Protein phosphatase 6, regulatory subunit 1 (Ppp6r1) in Rattus norvegicus [A0A0G2JTK4]

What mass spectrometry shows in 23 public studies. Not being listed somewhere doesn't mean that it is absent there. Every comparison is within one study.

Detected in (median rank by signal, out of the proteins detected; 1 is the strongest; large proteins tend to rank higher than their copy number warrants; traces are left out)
thymus	no. 1200 of 3800 (1 study)
INS-1E cells	no. 2000 of 6300 (2 studies, 1700 to 2300)
INS-1 cells	no. 1800 of 5000 (1 study)
spermatids	no. 1800 of 4200 (1 study)
spermatocytes	no. 2000 of 4300 (1 study)
heart	no. 2500 of 6700 (1 study)
PC12 cells	no. 1900 of 3600 (1 study)
RCS cells	no. 1900 of 3400 (1 study)
neurointermediate lobe of pituitary	no. 2900 of 7800 (1 study)
frontal cortex	no. 2700 of 6700 (1 study)
left atrium	no. 2500 of 5600 (1 study)
cardiomyocytes	no. 2100 of 3500 (2 studies, 2000 to 2200)
oligodendrocyte precursor cells	no. 2100 of 3400 (1 study)
left ventricle	no. 2700 of 5400 (1 study)
right atrium	no. 2800 of 5700 (1 study)
primitive heart tube	no. 3300 of 7100 (1 study)
medial prefrontal cortex	no. 2600 of 4500 (1 study)
right ventricle	no. 2900 of 5300 (1 study)
cultured neuronal cells	no. 3100 of 6300 (1 study)
brain	no. 3000 of 5700 (2 studies, 1500 to 4500)
cortical neurons	no. 2900 of 4700 (1 study)
heart primordium	no. 3800 of 7200 (1 study)
hippocampus	no. 4000 of 8000 (3 studies, 2800 to 4400)

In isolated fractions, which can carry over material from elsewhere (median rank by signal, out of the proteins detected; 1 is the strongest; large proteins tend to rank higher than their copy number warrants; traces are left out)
INS-1E cells, cytoplasm	no. 1100 of 6800 (1 study)

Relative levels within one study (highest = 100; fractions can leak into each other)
fractions of INS-1E cells: cytoplasm 100, whole 33, nucleus 7, membranes 3

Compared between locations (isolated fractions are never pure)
Rattus norvegicus INS-1E cells | cytoplasm vs total lysate | 2.3x higher (n=3)
Rattus norvegicus INS-1E cells | membrane fraction vs total lysate | 12x lower (n=3)
Rattus norvegicus INS-1E cells | nucleus vs total lysate | 5.3x lower (n=3)